# atg-5, Autophagy-related protein 5 in Caenorhabditis elegans [Q3V5I7]

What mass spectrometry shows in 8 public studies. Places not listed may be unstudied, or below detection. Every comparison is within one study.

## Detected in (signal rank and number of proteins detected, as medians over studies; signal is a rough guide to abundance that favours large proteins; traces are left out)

  whole organism: no. 3000 of 5100 (3 studies, 2900 to 3000)
  L4 larva: no. 3500 of 6000 (1 study)
  whole body: no. 3500 of 5700 (2 studies, 3100 to 3800)

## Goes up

  day 6 vs day 0, wild type — insoluble protein aggregates from Caenorhabditis elegans — 2-fold (n=3)

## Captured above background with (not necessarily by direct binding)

  DAF-16::TurboID pull-down vs control line pull-down, wild-type background — streptavidin pull-downs of biotinylated proteins from whole Caenorhabditis elegans animals — quantified only in DAF-16 wild type (n=3)